## Homo sapiens HPS1 BLOC-3 complex member HPS1

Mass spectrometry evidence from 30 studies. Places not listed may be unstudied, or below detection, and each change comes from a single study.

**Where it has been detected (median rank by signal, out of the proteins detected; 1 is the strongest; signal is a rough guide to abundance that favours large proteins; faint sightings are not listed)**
KM12SM cells; #2000 of 6700 (1 study)
blastocyst; #2300 of 5800 (1 study)
platelets; #2000 of 3800 (2 studies, 1900 to 2100)
A2780 cells; #3100 of 7600 (2 studies, 1600 to 4500)
blood platelets; #2200 of 3700 (2 studies, 2000 to 2400)
KM12C cells; #3000 of 6800 (1 study)
iPSC-derived retinal pigment epithelium; #3400 of 7600 (1 study)
retinal pigment epithelium; #3900 of 7100 (1 study)
TEX cells; #4100 of 6800 (1 study)
monocyte-derived macrophages; #3900 of 5700 (1 study)
peripheral blood mononuclear cells; #4300 of 6300 (1 study)
Ramos cells; #4700 of 6800 (1 study)
Huh7 cells; #5900 of 11000 (1 study)
KBM-7 cells; #5000 of 7500 (1 study)
iPSC-derived macrophages; #5700 of 9100 (1 study)
SK-MEL-28 cells; #6300 of 11000 (1 study)
LS180 cells; #6600 of 11000 (1 study)
HEK293 cells; #7400 of 11000 (1 study)

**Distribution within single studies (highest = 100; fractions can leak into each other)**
HCC1143 cells 100, T47D cells 73, HCC1419 cells 63, CAL-51 cells 60, down to MDA-MB-157 cells 52
COG-LL-394h cells 100, TMD5 cells 80, COG-LL-355h cells 73, P30-OHKUBO cells 70, down to RPMI-8402 cells 32

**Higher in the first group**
FACS-sorted erythroid cells from in vitro differentiation of human CD34+ hematopoietic stem and progenitor cells; polychromatophilic stage vs late basophilic stage: 1.5× (n=4)
FACS-sorted erythroid cells from in vitro differentiation of human CD34+ hematopoietic stem and progenitor cells; orthochromatic stage vs polychromatophilic stage: 6.6× (n=4)
H9 human embryonic stem cells differentiating into induced neurons by NGN2 induction; day 1 vs day 0 of neuronal differentiation: 1.6× (n=2)
H9 human embryonic stem cells differentiating into induced neurons by NGN2 induction; day 2 vs day 0 of neuronal differentiation: 1.7× (n=2)
H9 human embryonic stem cells differentiating into induced neurons by NGN2 induction; day 4 vs day 0 of neuronal differentiation: 1.6× (n=2)
H9 human embryonic stem cells differentiating into induced neurons by NGN2 induction; day 6 vs day 0 of neuronal differentiation: 1.8× (n=2); this study has 3 more such comparisons
human induced pluripotent stem cells differentiated into keratinocytes in culture; day 17 of differentiation vs day 0: 2.8× (n=5)
human OMM2.5 uveal melanoma cells expressing Cas9 with a doxycycline-inducible CDS2 sgRNA; doxycycline-induced CDS2 knockout vs DMSO vehicle: 1.5× (n=3)
human SEM B-cell acute lymphoblastic leukemia cells carrying an auxin-inducible degron on CTCF; CTCF degradation by IAA (48 h) vs untreated: 1.3× (n=3)
human SH-SY5Y neuroblastoma cells; differentiation for 10 days vs undifferentiated, wild type: 1.8× (n=3)
human SU-DHL-6 diffuse large B cell lymphoma cells; DOT1L inhibitor plus EZH2 inhibitor vs DMSO: 1.6× (n=4)
PMA-differentiated human THP-1 macrophages; MVA infection (12 h) vs mock-infected (12 h): 1.4× (n=2)
PMA-differentiated human THP-1 macrophages; MVA infection with cytosine arabinoside (12 h) vs mock-infected (12 h): 1.5× (n=2)

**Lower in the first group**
proliferative early-passage human IMR90 lung fibroblasts; DMAG-17 (3 days) vs untreated: 1.7× (n=3)
human induced pluripotent stem cell-derived retinal pigment epithelium monolayers; 48 h after enzymatic dissociation vs undissociated monolayer: 1.5× (n=3)

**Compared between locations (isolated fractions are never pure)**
Homo sapiens A549 cells; late vs early endosomes, infected without amphotericin B: 4.8× higher (n=3)
Homo sapiens CD4+ T cells; membrane/organelle fraction vs cytosol, resting cells: 1.5× lower (n=3)